Title: Mycobacterium tuberculosis Rv1779c (Possible integral membrane protein)

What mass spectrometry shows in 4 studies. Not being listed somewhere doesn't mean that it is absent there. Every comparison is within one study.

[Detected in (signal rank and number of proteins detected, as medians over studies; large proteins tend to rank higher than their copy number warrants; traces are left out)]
- cultured cells  no. 1100 of 2500 (3 studies, 770 to 1800)

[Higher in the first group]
- Mycobacterium tuberculosis H37Ra cells grown in 7H9 medium with OADC; corramycin (0.125x MIC, 5 d) vs DMSO: 1.7x (n=4)
- cell lysate of Mycobacterium tuberculosis clinical isolate S169 cultures; acid stress pH 4.5 vs pH 6.5: 2.6x (n=3)